== E3 ubiquitin-protein ligase DMA1 (DMA1), Saccharomyces cerevisiae [P38823] ==

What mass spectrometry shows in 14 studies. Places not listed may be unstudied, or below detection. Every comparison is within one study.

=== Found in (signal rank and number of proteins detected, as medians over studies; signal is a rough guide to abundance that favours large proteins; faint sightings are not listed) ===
- cultured cells	no. 2500 of 4300 (10 studies, middle half 2100 to 2800)

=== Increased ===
- Saccharomyces cerevisiae cells; 37 °C for 60 min vs 25 °C, Hsf1-depleted Msn2/4-deleted cells: 2× (n=3)
- Saccharomyces cerevisiae cells; Hsf1 depletion with Msn2/Msn4 deletion vs wild type, at 37 °C for 60 min: 2.2× (n=3)
- Saccharomyces cerevisiae anchor-away strain cells; 42 °C for 30 min vs 25 °C, Hsf1-depleted Msn2/4-deleted cells: 3× (n=3)

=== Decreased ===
- Saccharomyces cerevisiae cells; 42 °C for 60 min vs 25 °C, Hsf1-depleted Msn2/4-deleted cells: quantified only in Mutant soluble 25C (n=3)
- whole-cell homogenate of Saccharomyces cerevisiae (strain SSY122) cells grown in SCD medium; 2 ug/ml tunicamycin (3 h) vs untreated: quantified only in untreated (n=3)

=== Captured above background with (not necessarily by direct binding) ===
- anti-GFP pull-downs from Saccharomyces cerevisiae cells expressing GFP or GFP-Sgt1; GFP-Sgt1 pull-down vs GFP alone, at 30 °C: 4.5× (n=4)
- anti-GFP pull-downs from Saccharomyces cerevisiae cells expressing GFP or GFP-Sgt1; GFP-Sgt1 pull-down vs GFP alone, after heat shock at 42 °C for 30 min: 5.9× (n=4)

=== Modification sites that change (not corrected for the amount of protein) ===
- T14 phosphorylation (P38823): Saccharomyces cerevisiae wild-type cells grown in synthetic dextrose complete medium; nitrogen starvation vs exponential growth, wild type: 1.9× lower (n=6)